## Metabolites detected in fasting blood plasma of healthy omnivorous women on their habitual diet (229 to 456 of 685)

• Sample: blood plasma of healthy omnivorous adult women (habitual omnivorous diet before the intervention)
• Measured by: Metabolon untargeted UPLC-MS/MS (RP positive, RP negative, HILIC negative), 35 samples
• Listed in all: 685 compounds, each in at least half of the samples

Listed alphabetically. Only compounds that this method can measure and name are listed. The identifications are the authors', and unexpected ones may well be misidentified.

• Cysteinylglycine disulfide
• Cysteinylglycine disulfide (tentative)
• Cystine
• Cytidine | found in 20 of 35
• delta-CEHC | found in 34 of 35
• Deoxycarnitine
• Deoxycholic acid
• DG 16:1_18:2 (tentative) | found in 25 of 35
• DG 18:1_18:2 | found in 29 of 35
• DG 18:2_18:2 (tentative) | found in 32 of 35
• DG 18:2_20:4 (tentative) | found in 22 of 35
• DHA
• DHEA sulfate
• Dihomo-linolenoylcholine | found in 18 of 35
• Dihydrocaffeic acid sulfate
• Dihydroferulic acid | found in 25 of 35
• Dihydroorotic acid
• Dihydrothymine
• Dihydrouracil | found in 32 of 35
• Dimethyl sulfone | found in 30 of 35
• Dimethylglycine
• Docosahexaenoylcholine | found in 22 of 35
• Docosanedioic acid | found in 31 of 35
• Dodecanedioic acid
• Dopamine 3-O-sulfate
• Ectoine | found in 33 of 35
• Eicosanedioic acid
• EPA
• Epiandrosterone sulfate
• Ergothioneine | found in 33 of 35
• Erythritol
• Erythronic acid (tentative)
• Ethylmalonic acid
• Etiocholanolone glucuronide
• Eugenol sulfate | found in 28 of 35
• FA 10:0
• FA 10:1 (tentative)
• FA 11:1
• FA 12:0
• FA 12:1
• FA 12:1;DC (tentative) | found in 32 of 35
• FA 12:2 (tentative)
• FA 14:1
• FA 14:2 (tentative)
• FA 15:0
• FA 16:1;DC (tentative)
• FA 16:2
• FA 17:0
• FA 17:1
• FA 18:3
• FA 19:0
• FA 19:1
• FA 20:1
• FA 20:1;DC (tentative)
• FA 20:2
• FA 20:3
• FA 22:1
• FA 22:2
• FA 22:4 | found in 27 of 35
• FA 22:5
• FA 6:0
• FA 7:1;DC (tentative)
• FA 8:0
• Formiminoglutamic acid | found in 33 of 35
• Fructose
• Fumaric acid
• gamma-CEHC
• gamma-Glutamyl-2-aminobutyric acid | found in 31 of 35
• gamma-Glutamyl-epsilon-lysine
• gamma-Glutamylalanine | found in 28 of 35
• gamma-Glutamylcitrulline (tentative)
• gamma-Glutamylglutamic acid | found in 30 of 35
• gamma-Glutamylglutamine
• gamma-Glutamylglycine
• gamma-Glutamylhistidine
• gamma-Glutamylisoleucine (tentative)
• gamma-Glutamylleucine
• gamma-Glutamyllysine
• gamma-Glutamylmethionine
• gamma-Glutamylphenylalanine | found in 26 of 35
• gamma-Glutamylthreonine
• gamma-Glutamyltyrosine
• gamma-Glutamylvaline | found in 29 of 35
• gamma-Tocopherol or beta-Tocopherol
• Gentisic acid
• Gluconic acid
• Glucose
• Glucuronic acid
• Glutamic acid
• Glutamine
• Glutaric acid | found in 34 of 35
• Glyceric acid
• Glycerol
• Glycerol 3-phosphate
• Glycerophosphocholine
• Glycerophosphoethanolamine
• Glycine
• Glycochenodeoxycholic acid
• Glycochenodeoxycholic acid 3-sulfate
• Glycochenodeoxycholic acid glucuronide
• Glycocholenic acid sulfate (tentative)
• Glycocholic acid
• Glycodeoxycholic acid | found in 33 of 35
• Glycodeoxycholic acid 3-sulfate
• Glycodeoxycholic acid glucuronide | found in 20 of 35
• Glycohyocholic acid | found in 33 of 35
• Glycolithocholic acid sulfate (tentative)
• Glycomuricholic acid | found in 32 of 35
• Glycoursodeoxycholic acid
• Guaiacol sulfate
• Guanidoacetic acid
• Gulonic acid (tentative) | found in 30 of 35
• Hercynine (tentative) | found in 23 of 35
• Hexadecanedioic acid
• Hexanoylglutamine | found in 31 of 35
• HexCer 18:1;O2/16:0
• HexCer 18:1;O2/18:0 | found in 24 of 35
• HexCer 18:1;O2/24:1 (tentative)
• Hippuric acid
• Histidine
• Homoarginine
• Homocitrulline
• Homostachydrine (tentative)
• Homovanillic acid | found in 25 of 35
• Hydantoin-5-propionic acid | found in 33 of 35
• Hydroquinone sulfate | found in 31 of 35
• Hydroxy-CMPF (tentative)
• Hydroxyasparagine
• Hydroxyproline
• Hydroxytrimethyllysine (tentative)
• Hyocholic acid | found in 31 of 35
• Hypotaurine
• Hypoxanthine
• Imidazoleacetic acid | found in 24 of 35
• Imidazolelactic acid
• Imidazolepropionic acid | found in 33 of 35
• Iminodiacetic acid
• Indole-3-carboxaldehyde
• Indole-3-carboxylic acid | found in 32 of 35
• Indoleacetic acid
• Indoleacetylcarnitine (tentative) | found in 27 of 35
• Indolelactic acid
• Indolepropionic acid
• Indoxyl sulfate
• Inosine | found in 30 of 35
• Isobutyrylglycine | found in 33 of 35
• Isocitric lactone | found in 22 of 35
• Isoleucine
• Isoursodeoxycholic acid
• Isovaleric acid
• Isovalerylglycine | found in 29 of 35
• Kynurenic acid
• Kynurenine
• LacCer 18:1;O2/16:0
• LacCer 18:1;O2/22:0 (tentative) | found in 19 of 35
• LacCer 18:1;O2/24:1 (tentative)
• Lactic acid
• Lactobacillic acid
• Leucine
• Linoleic acid
• Linoleoylcholine (tentative) | found in 34 of 35
• Lithocholic acid sulfate
• LPC 0:0/16:0 (tentative)
• LPC 16:0
• LPC 16:1 (tentative) | found in 33 of 35
• LPC 18:0
• LPC 18:1
• LPC 18:2
• LPC 18:3 (tentative)
• LPC 20:4 (tentative)
• LPC P-16:0 (tentative)
• LPE 16:0
• LPE 18:0
• LPE 18:0 (tentative)
• LPE 18:1
• LPE 18:2 (tentative)
• LPE 20:4 (tentative)
• LPE P-16:0 (tentative)
• LPE P-18:0 (tentative)
• LPE P-18:1 (tentative) | found in 31 of 35
• LPG 16:0 (tentative) | found in 30 of 35
• LPG 18:2 (tentative)
• LPI 16:0 (tentative)
• LPI 18:0
• LPI 18:1
• LPI 18:2 (tentative)
• LPI 20:4 (tentative)
• Lysine
• Maleic acid
• Malic acid
• Mannitol or Sorbitol
• Mannonic acid (tentative)
• Mannose
• Mead acid
• Methionine | found in 32 of 35
• Methionine sulfone
• Methionine sulfoxide
• Methyl 4-hydroxybenzoate sulfate
• Methyl glucopyranoside
• Methylmalonic acid
• Methylsuccinic acid
• MG 18:1
• MG 18:2
• MG 20:3 | found in 31 of 35
• myo-Inositol
• Myristic acid
• N,N,N-Trimethyl-alanylproline betaine
• N-Acetyl-1-methylhistidine (tentative) | found in 22 of 35
• N-Acetyl-2-aminooctanoic acid (tentative)
• N-Acetyl-beta-alanine
• N-Acetylalanine
• N-Acetylalliin | found in 28 of 35
• N-Acetylarginine
• N-Acetylasparagine
• N-Acetylaspartic acid
• N-Acetylcarnosine | found in 32 of 35
• N-Acetylcitrulline | found in 30 of 35
• N-Acetylglucosamine or N-Acetylgalactosamine
• N-Acetylglucosaminylasparagine | found in 21 of 35
• N-Acetylglutamic acid
• N-Acetylglutamine
• N-Acetylglycine
• N-Acetylhistidine
• N-Acetylhomocitrulline | found in 18 of 35
• N-Acetylisoputreanine
• N-Acetylleucine | found in 33 of 35
• N-Acetylmethionine
• N-Acetylneuraminic acid